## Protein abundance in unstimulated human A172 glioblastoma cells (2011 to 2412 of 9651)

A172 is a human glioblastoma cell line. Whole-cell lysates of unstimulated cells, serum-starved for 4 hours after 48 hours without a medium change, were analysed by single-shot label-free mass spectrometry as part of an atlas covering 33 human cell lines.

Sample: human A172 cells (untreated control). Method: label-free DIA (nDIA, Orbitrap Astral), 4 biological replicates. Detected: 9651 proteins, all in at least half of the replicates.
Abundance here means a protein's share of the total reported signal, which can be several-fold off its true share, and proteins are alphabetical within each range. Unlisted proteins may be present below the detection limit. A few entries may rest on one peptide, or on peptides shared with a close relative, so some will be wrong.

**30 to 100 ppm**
• AAAS, Aladin
• AAK1, AP2-associated protein kinase 1
• ABCD2, ATP-binding cassette sub-family D member 2
• ABCD3, ATP-binding cassette sub-family D member 3
• ABCF3, ATP-binding cassette sub-family F member 3
• ABHD12, Lysophosphatidylserine lipase ABHD12
• ABHD14B, Putative protein-lysine deacylase ABHD14B
• ACAA1, 3-ketoacyl-CoA thiolase, peroxisomal
• ACSL4, Long-chain-fatty-acid--CoA ligase 4
• ACTR1B, Beta-centractin
• ACYP1, Acylphosphatase-1
• ADAM10, Disintegrin and metalloproteinase domain-containing protein 10
• ADD3, Gamma-adducin
• AGFG1, Arf-GAP domain and FG repeat-containing protein 1
• AGK, Acylglycerol kinase, mitochondrial
• AHCTF1, Protein ELYS
• ALG2, Alpha-1,3/1,6-mannosyltransferase ALG2
• AMDHD2, N-acetylglucosamine-6-phosphate deacetylase
• AP3B2, AP-3 complex subunit beta-2
• AP3S1, AP-3 complex subunit sigma-1
• ARGLU1, Arginine and glutamate-rich protein 1
• ARHGEF1, Rho guanine nucleotide exchange factor 1
• ARL2BP, ADP-ribosylation factor-like protein 2-binding protein
• ARL6IP5, PRA1 family protein 3
• ARMC10, Armadillo repeat-containing protein 10
• ATAD1, Outer mitochondrial transmembrane helix translocase
• ATP1B1, Sodium/potassium-transporting ATPase subunit beta-1
• ATP2B1, Plasma membrane calcium-transporting ATPase 1
• ATP6AP1, V-type proton ATPase subunit S1
• AUP1, Lipid droplet-regulating VLDL assembly factor AUP1
• AXL, Tyrosine-protein kinase receptor UFO
• B4GALT1, Beta-1,4-galactosyltransferase 1
• BCCIP, BRCA2 and CDKN1A-interacting protein
• BCL2L13, Bcl-2-like protein 13
• BNIP1, Vesicle transport protein SEC20
• BPNT2, Golgi-resident adenosine 3',5'-bisphosphate 3'-phosphatase
• BROX, BRO1 domain-containing protein BROX
• C11orf68, UPF0696 protein C11orf68
• CAMK1, Calcium/calmodulin-dependent protein kinase type 1
• CAMK2G, Calcium/calmodulin-dependent protein kinase type II subunit gamma
• CAPNS2, Calpain small subunit 2
• CASK, Peripheral plasma membrane protein CASK
• CASP6, Caspase-6
• CASP8, Caspase-8
• CCDC47, PAT complex subunit CCDC47
• CCDC50, Coiled-coil domain-containing protein 50
• CCDC93, Coiled-coil domain-containing protein 93
• CDH13, Cadherin-13
• CDH2, Cadherin-2
• CDIPT, CDP-diacylglycerol--inositol 3-phosphatidyltransferase
• CDK11B, Cyclin-dependent kinase 11B
• CDK16, Cyclin-dependent kinase 16
• CELF1, CUGBP Elav-like family member 1
• CFAP46, Cilia- and flagella-associated protein 46
• CGGBP1, CGG triplet repeat-binding protein 1
• CHD7, Chromodomain-helicase-DNA-binding protein 7
• CHMP1B, Charged multivesicular body protein 1b
• CHMP3, Charged multivesicular body protein 3
• CHMP5, Charged multivesicular body protein 5
• CHMP7, Charged multivesicular body protein 7
• CHORDC1, Cysteine and histidine-rich domain-containing protein 1
• CHTOP, Chromatin target of PRMT1 protein
• CIP2A, Protein CIP2A
• CLPTM1, Putative lipid scramblase CLPTM1
• CLUH, Clustered mitochondria protein homolog
• CNOT2, CCR4-NOT transcription complex subunit 2
• CNOT3, CCR4-NOT transcription complex subunit 3
• COL6A1, Collagen alpha-1(VI) chain
• COPS5, COP9 signalosome complex subunit 5
• COPS7A, COP9 signalosome complex subunit 7a
• COPS8, COP9 signalosome complex subunit 8
• COX17, Cytochrome c oxidase copper chaperone
• CSTF3, Cleavage stimulation factor subunit 3
• CUL2, Cullin-2
• CWF19L1, CWF19-like protein 1
• CXorf38, Uncharacterized protein CXorf38
• DBR1, Lariat debranching enzyme
• DCK, Deoxycytidine kinase
• DCPS, m7GpppX diphosphatase
• DCXR, L-xylulose reductase
• DDRGK1, DDRGK domain-containing protein 1
• DHX29, ATP-dependent RNA helicase DHX29
• DHX36, ATP-dependent DNA/RNA helicase DHX36
• DIP2B, Disco-interacting protein 2 homolog B
• DLG1, Disks large homolog 1
• DLGAP4, Disks large-associated protein 4
• DNAJC2, DnaJ homolog subfamily C member 2
• DNM1, Dynamin-1
• DPP7, Dipeptidyl peptidase 2
• ECPAS, Proteasome adapter and scaffold protein ECM29
• EED, Polycomb protein EED
• EHD2, EH domain-containing protein 2
• EIF1, Eukaryotic translation initiation factor 1
• EIF4E, Eukaryotic translation initiation factor 4E
• EMC1, ER membrane protein complex subunit 1
• EMG1, Ribosomal RNA small subunit methyltransferase NEP1
• EPDR1, Mammalian ependymin-related protein 1
• EPHA2, Ephrin type-A receptor 2
• EPN1, Epsin-1
• ERLIN1, Erlin-1
• ESYT2, Extended synaptotagmin-2
• EXOC2, Exocyst complex component 2
• EXOC3, Exocyst complex component 3
• EXOSC5, Exosome complex component RRP46
• FADS2, Acyl-CoA 6-desaturase
• FAF1, FAS-associated factor 1
• FAR1, Fatty acyl-CoA reductase 1
• FBXL18, F-box/LRR-repeat protein 18
• FILIP1L, Filamin A-interacting protein 1-like
• FIS1, Mitochondrial fission 1 protein
• FITM2, Acyl-coenzyme A diphosphatase FITM2
• FKBP3, Peptidyl-prolyl cis-trans isomerase FKBP3
• FLAD1, FAD synthase
• FN3KRP, Ketosamine-3-kinase
• FOXRED1, FAD-dependent oxidoreductase domain-containing protein 1
• FTH1, Ferritin heavy chain
• GADD45GIP1, Large ribosomal subunit protein mL64
• GALNT1, Polypeptide N-acetylgalactosaminyltransferase 1
• GATAD2B, Transcriptional repressor p66-beta
• GCA, Grancalcin
• GEMIN5, Gem-associated protein 5
• GGCT, Gamma-glutamylcyclotransferase
• GHITM, Growth hormone-inducible transmembrane protein
• GLYR1, Cytokine-like nuclear factor N-PAC
• GNA13, Guanine nucleotide-binding protein subunit alpha-13
• GNB1, Guanine nucleotide-binding protein G(I)/G(S)/G(T) subunit beta-1
• GNE, Bifunctional UDP-N-acetylglucosamine 2-epimerase/N-acetylmannosamine kinase
• GNPNAT1, Glucosamine 6-phosphate N-acetyltransferase
• GPX1, Glutathione peroxidase 1
• GPX4, Phospholipid hydroperoxide glutathione peroxidase GPX4
• GRSF1, G-rich sequence factor 1
• GRWD1, Glutamate-rich WD repeat-containing protein 1
• GSDME, Gasdermin-E
• GSTM5, Glutathione S-transferase Mu 5
• GTF2F1, General transcription factor IIF subunit 1
• GTF2F2, General transcription factor IIF subunit 2
• GYG1, Glycogenin-1
• GYS1, Glycogen [starch] synthase, muscle
• HAGH, Hydroxyacylglutathione hydrolase, mitochondrial
• HBS1L, HBS1-like protein
• HDDC2, 5'-deoxynucleotidase HDDC2
• HEATR3, HEAT repeat-containing protein 3
• HEBP2, Heme-binding protein 2
• HECTD1, E3 ubiquitin-protein ligase HECTD1
• HLA-C, HLA class I histocompatibility antigen, C alpha chain
• HNRNPH2, Heterogeneous nuclear ribonucleoprotein H2
• HNRNPLL, Heterogeneous nuclear ribonucleoprotein L-like
• HSBP1, Heat shock factor-binding protein 1
• HSD17B11, Estradiol 17-beta-dehydrogenase 11
• IDH3A, Isocitrate dehydrogenase [NAD] subunit alpha, mitochondrial
• IDH3B, Isocitrate dehydrogenase [NAD] subunit beta, mitochondrial
• ILKAP, Integrin-linked kinase-associated serine/threonine phosphatase 2C
• IMP3, U3 small nucleolar ribonucleoprotein protein IMP3
• INPP5F, Phosphatidylinositide phosphatase SAC2
• IRF2BP2, Interferon regulatory factor 2-binding protein 2
• ITGA5, Integrin alpha-5
• ITGB5, Integrin beta-5
• ITPR3, Inositol 1,4,5-trisphosphate-gated calcium channel ITPR3
• ITPRID2, Protein ITPRID2
• KNDC1, Kinase non-catalytic C-lobe domain-containing protein 1
• KPNA5, Importin subunit alpha-6
• KPNA6, Importin subunit alpha-7
• KRT1, Keratin, type II cytoskeletal 1
• LAMTOR5, Ragulator complex protein LAMTOR5
• LARP4, La-related protein 4
• LAS1L, Ribosomal biogenesis protein LAS1L
• LLPH, Protein LLP homolog
• LNPEP, Leucyl-cystinyl aminopeptidase
• LOC102724159, Utp12 domain-containing protein
• LPP, Lipoma-preferred partner
• LRWD1, Leucine-rich repeat and WD repeat-containing protein 1
• LSG1, Large subunit GTPase 1 homolog
• LSM14A, Protein LSM14 homolog A
• LTV1, Protein LTV1 homolog
• LYPLAL1, Lysophospholipase-like protein 1
• MAP7D1, MAP7 domain-containing protein 1
• MAVS, Mitochondrial antiviral-signaling protein
• MBNL1, Muscleblind-like protein 1
• MCFD2, Multiple coagulation factor deficiency protein 2
• ME3, NADP-dependent malic enzyme, mitochondrial
• MECP2, Methyl-CpG-binding protein 2
• METAP2, Methionine aminopeptidase 2
• METTL26, Methyltransferase-like 26
• MGST1, Microsomal glutathione S-transferase 1
• MISP, Mitotic interactor and substrate of PLK1
• MME, Neprilysin
• MMP14, Matrix metalloproteinase-14
• MMS19, MMS19 nucleotide excision repair protein homolog
• MOCS2, Molybdopterin synthase catalytic subunit
• MOV10, Helicase MOV-10
• MRPL14, Large ribosomal subunit protein uL14m
• MRPL18, Large ribosomal subunit protein uL18m
• MRPL21, Large ribosomal subunit protein bL21m
• MRPL3, Large ribosomal subunit protein uL3m
• MRPL4, Large ribosomal subunit protein uL4m
• MRPL40, Large ribosomal subunit protein mL40
• MRPL46, Large ribosomal subunit protein mL46
• MRPL47, Large ribosomal subunit protein uL29m
• MRPL49, Large ribosomal subunit protein mL49
• MRPL50, Large ribosomal subunit protein mL50
• MRPL57, Large ribosomal subunit protein mL63
• MRPS22, Small ribosomal subunit protein mS22
• MTCH1, Mitochondrial carrier homolog 1
• MYCBP, c-Myc-binding protein
• NAA10, N-alpha-acetyltransferase 10
• NCLN, BOS complex subunit NCLN
• NDUFA10, NADH dehydrogenase [ubiquinone] 1 alpha subcomplex subunit 10, mitochondrial
• NDUFA4, Cytochrome c oxidase subunit NDUFA4
• NDUFA8, NADH dehydrogenase [ubiquinone] 1 alpha subcomplex subunit 8
• NDUFB3, NADH dehydrogenase [ubiquinone] 1 beta subcomplex subunit 3
• NDUFS4, NADH dehydrogenase [ubiquinone] iron-sulfur protein 4, mitochondrial
• NECTIN2, Nectin-2
• NEDD4, E3 ubiquitin-protein ligase NEDD4
• NELFE, Negative elongation factor E
• NEMF, Ribosome quality control complex subunit NEMF
• NIP7, 60S ribosome subunit biogenesis protein NIP7 homolog
• NIPSNAP1, Protein NipSnap homolog 1
• NIPSNAP2, Protein NipSnap homolog 2
• NKX3-1, Homeobox protein Nkx-3.1
• NOB1, RNA-binding protein NOB1
• NOC2L, Nucleolar complex protein 2 homolog
• NOL7, U3 small nucleolar RNA-associated protein NOL7
• NTMT1, N-terminal Xaa-Pro-Lys N-methyltransferase 1
• NUCB1, Nucleobindin-1
• NUDT16, U8 snoRNA-decapping enzyme
• NUMBL, Numb-like protein
• NUP214, Nuclear pore complex protein Nup214
• NUP62, Nuclear pore glycoprotein p62
• OGFR, Opioid growth factor receptor
• OSBP, Oxysterol-binding protein 1
• OSBPL9, Oxysterol-binding protein-related protein 9
• P3H1, Prolyl 3-hydroxylase 1
• PAWR, PRKC apoptosis WT1 regulator protein
• PBK, Lymphokine-activated killer T-cell-originated protein kinase
• PBXIP1, Pre-B-cell leukemia transcription factor-interacting protein 1
• PCBD1, Pterin-4-alpha-carbinolamine dehydratase
• PCID2, PCI domain-containing protein 2
• PCM1, Pericentriolar material 1 protein
• PCYT2, Ethanolamine-phosphate cytidylyltransferase
• PDCL3, Phosducin-like protein 3
• PDE12, 2',5'-phosphodiesterase 12
• PDS5A, Sister chromatid cohesion protein PDS5 homolog A
• PELO, Protein pelota homolog
• PELP1, Proline-, glutamic acid- and leucine-rich protein 1
• PEX11B, Peroxisomal membrane protein 11B
• PFDN4, Prefoldin subunit 4
• PGM2L1, Glucose 1,6-bisphosphate synthase
• PHAX, Phosphorylated adapter RNA export protein
• PHF23, PHD finger protein 23
• PHLDB2, Pleckstrin homology-like domain family B member 2
• PI4K2A, Phosphatidylinositol 4-kinase type 2-alpha
• PITPNA, Phosphatidylinositol transfer protein alpha isoform
• PITRM1, Presequence protease, mitochondrial
• PKN1, Serine/threonine-protein kinase N1
• PKP2, Plakophilin-2
• PLAA, Phospholipase A-2-activating protein
• PLCB3, 1-phosphatidylinositol 4,5-bisphosphate phosphodiesterase beta-3
• PLCG1, 1-phosphatidylinositol 4,5-bisphosphate phosphodiesterase gamma-1
• POGLUT2, Protein O-glucosyltransferase 2
• POLD1, DNA polymerase delta catalytic subunit
• POLD2, DNA polymerase delta subunit 2
• POLDIP2, Polymerase delta-interacting protein 2
• POLR2H, DNA-directed RNA polymerases I, II, and III subunit RPABC3
• POLR2K, DNA-directed RNA polymerases I, II, and III subunit RPABC4
• POLR2L, DNA-directed RNA polymerases I, II, and III subunit RPABC5
• POTEKP, Putative beta-actin-like protein 3
• PPIE, Peptidyl-prolyl cis-trans isomerase E
• PPIL3, Peptidyl-prolyl cis-trans isomerase-like 3
• PPP1R10, Serine/threonine-protein phosphatase 1 regulatory subunit 10
• PPP2R5D, Serine/threonine-protein phosphatase 2A 56 kDa regulatory subunit delta isoform
• PPP3R1, Calcineurin subunit B type 1
• PPP4R3A, Serine/threonine-protein phosphatase 4 regulatory subunit 3A
• PPP5C, Serine/threonine-protein phosphatase 5
• PPP6C, Serine/threonine-protein phosphatase 6 catalytic subunit
• PPT1, Palmitoyl-protein thioesterase 1
• PRIM2, DNA primase large subunit
• PRKAG2, 5'-AMP-activated protein kinase subunit gamma-2
• PRNP, Major prion protein
• PRP4K, Serine/threonine-protein kinase PRP4 homolog
• PRRC2A, Protein PRRC2A
• PSMB9, Proteasome subunit beta type-9
• PSMF1, Proteasome inhibitor PI31 subunit
• PSMG2, Proteasome assembly chaperone 2
• PSMG3, Proteasome assembly chaperone 3
• PTPN11, Tyrosine-protein phosphatase non-receptor type 11
• PTPN12, Tyrosine-protein phosphatase non-receptor type 12
• PTTG1IP, Pituitary tumor-transforming gene 1 protein-interacting protein
• PYM1, Partner of Y14 and mago
• QPRT, Nicotinate-nucleotide pyrophosphorylase [carboxylating]
• RAB23, Ras-related protein Rab-23
• RAB32, Ras-related protein Rab-32
• RAB34, Ras-related protein Rab-34
• RAB3D, Ras-related protein Rab-3D
• RAB3GAP1, Rab3 GTPase-activating protein catalytic subunit
• RAB5B, Ras-related protein Rab-5B
• RAB6A, Ras-related protein Rab-6A
• RAB9A, Ras-related protein Rab-9A
• RABEP2, Rab GTPase-binding effector protein 2
• RABGGTA, Geranylgeranyl transferase type-2 subunit alpha
• RABL6, Rab-like protein 6
• RAD18, E3 ubiquitin-protein ligase RAD18
• RAVER1, Ribonucleoprotein PTB-binding 1
• RBM12, RNA-binding protein 12
• RBM34, RNA-binding protein 34
• RELA, Transcription factor p65
• RIN1, Ras and Rab interactor 1
• RNF185, E3 ubiquitin-protein ligase RNF185
• RNF20, E3 ubiquitin-protein ligase BRE1A
• RPE, Ribulose-phosphate 3-epimerase
• RPF2, Ribosome production factor 2 homolog
• RPL7L1, Ribosomal protein uL30-like
• RPP30, Ribonuclease P protein subunit p30
• RPRD1B, Regulation of nuclear pre-mRNA domain-containing protein 1B
• RRP1B, Ribosomal RNA processing protein 1 homolog B
• RUNX2, Runt-related transcription factor 2
• SAP18, Histone deacetylase complex subunit SAP18
• SART1, U4/U6.U5 tri-snRNP-associated protein 1
• SCO1, Protein SCO1 homolog, mitochondrial
• SCYL2, SCY1-like protein 2
• SDF2, Stromal cell-derived factor 2
• SERPINB1, Leukocyte elastase inhibitor
• SERPINB7, Serpin B7
• SF3B5, Splicing factor 3B subunit 5
• SF3B6, Splicing factor 3B subunit 6
• SGPL1, Sphingosine-1-phosphate lyase 1
• SHC1, SHC-transforming protein 1
• SIGMAR1, Sigma non-opioid intracellular receptor 1
• SLC27A4, Long-chain fatty acid transport protein 4
• SLC44A2, Choline transporter-like protein 2
• SLC7A5P1, Putative L-type amino acid transporter 1-like protein MLAS
• SNAP23, Synaptosomal-associated protein 23
• SNX29, Sorting nexin-29
• SNX9, Sorting nexin-9
• SPARC, SPARC
• SPART, Spartin
• SPATS2L, SPATS2-like protein
• SPDL1, Protein Spindly
• SPTLC1, Serine palmitoyltransferase 1
• SRPRA, Signal recognition particle receptor subunit alpha
• SRSF5, Serine/arginine-rich splicing factor 5
• STAM, Signal transducing adapter molecule 1
• STOM, Stomatin
• STXBP1, Syntaxin-binding protein 1
• SUCLA2, Succinate--CoA ligase [ADP-forming] subunit beta, mitochondrial
• SULT1A1, Sulfotransferase 1A1
• SUPT4H1, Transcription elongation factor SPT4
• SUPT5H, Transcription elongation factor SPT5
• TACO1, Translational activator of cytochrome c oxidase 1
• TAOK1, Serine/threonine-protein kinase TAO1
• TATDN1, Deoxyribonuclease TATDN1
• TBC1D5, TBC1 domain family member 5
• TBC1D9B, TBC1 domain family member 9B
• TBL3, Transducin beta-like protein 3
• TCAF1, TRPM8 channel-associated factor 1
• TGOLN2, Trans-Golgi network integral membrane protein 2
• THUMPD1, THUMP domain-containing protein 1
• TIGAR, Fructose-2,6-bisphosphatase TIGAR
• TJP1, Tight junction protein 1
• TJP2, Tight junction protein 2
• TLE1, Transducin-like enhancer protein 1
• TMED4, Transmembrane emp24 domain-containing protein 4
• TMEM123, Porimin
• TMEM258, Dolichyl-diphosphooligosaccharide--protein glycosyltransferase subunit TMEM258
• TMX4, Thioredoxin-related transmembrane protein 4
• TNS3, Tensin-3
• TRAM1, Translocating chain-associated membrane protein 1
• TRIM16, Tripartite motif-containing protein 16
• TRIM21, E3 ubiquitin-protein ligase TRIM21
• TRIM47, E3 ubiquitin-protein ligase TRIM47
• TRIP12, E3 ubiquitin-protein ligase TRIP12
• TRMT112, Multifunctional methyltransferase subunit TRM112-like protein
• TSR1, Pre-rRNA-processing protein TSR1 homolog
• TST, Thiosulfate sulfurtransferase
• TTC4, Tetratricopeptide repeat protein 4
• TTC9C, Tetratricopeptide repeat protein 9C
• TXNDC9, Thioredoxin domain-containing protein 9
• UBA5, Ubiquitin-like modifier-activating enzyme 5
• UBE2H, Ubiquitin-conjugating enzyme E2 H
• UBE2T, Ubiquitin-conjugating enzyme E2 T
• UBFD1, Ubiquitin domain-containing protein UBFD1
• UBTF, Nucleolar transcription factor 1
• UHRF1, E3 ubiquitin-protein ligase UHRF1
• UQCC2, Ubiquinol-cytochrome c reductase complex assembly factor 2
• UQCRFS1, Cytochrome b-c1 complex subunit Rieske, mitochondrial
• USP11, Ubiquitin carboxyl-terminal hydrolase 11
• USP47, Ubiquitin carboxyl-terminal hydrolase 47
• USP9X, Ubiquitin carboxyl-terminal hydrolase 9X
• VAMP7, Vesicle-associated membrane protein 7
• VMA21, Vacuolar ATPase assembly integral membrane protein VMA21
• VPS16, Vacuolar protein sorting-associated protein 16 homolog
• VPS25, Vacuolar protein-sorting-associated protein 25
• VPS45, Vacuolar protein sorting-associated protein 45
• VPS4A, Vacuolar protein sorting-associated protein 4A
• WDR18, WD repeat-containing protein 18
• WDR3, WD repeat-containing protein 3
• WDR5, WD repeat-containing protein 5
• WDR77, Methylosome protein WDR77
• YTHDF2, YTH domain-containing family protein 2
• ZC3H11A, Zinc finger CCCH domain-containing protein 11A
• ZC3H15, Zinc finger CCCH domain-containing protein 15
• ZFR, Zinc finger RNA-binding protein
• ZW10, Centromere/kinetochore protein zw10 homolog